sufB1 – SufB domain protein in Haloferax volcanii

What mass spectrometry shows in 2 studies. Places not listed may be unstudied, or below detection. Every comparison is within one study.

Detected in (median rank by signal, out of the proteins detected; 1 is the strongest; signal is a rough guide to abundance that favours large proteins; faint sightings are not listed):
* cultured cells  no. 18 of 2200 (1 study)

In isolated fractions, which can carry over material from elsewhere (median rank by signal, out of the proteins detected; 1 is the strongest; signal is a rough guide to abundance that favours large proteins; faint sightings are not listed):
* cultured cells, soluble fraction  no. 42 of 2200 (1 study)
* cultured cells, membranes  no. 130 of 2200 (1 study)